== LOC100817666 – Uncharacterized protein, Glycine max ==

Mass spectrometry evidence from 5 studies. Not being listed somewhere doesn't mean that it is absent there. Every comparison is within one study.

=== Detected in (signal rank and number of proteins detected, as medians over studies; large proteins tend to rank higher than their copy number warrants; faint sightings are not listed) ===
alternative protein food | no. 380 of 4300 (1 study)
tempeh (microbial community with Glycine max) | no. 190 of 1100 (1 study)
seed | no. 480 of 3500 (1 study)
radicle | no. 470 of 3100 (1 study)
tofu | no. 520 of 1300 (1 study)
root | no. 3300 of 5500 (1 study)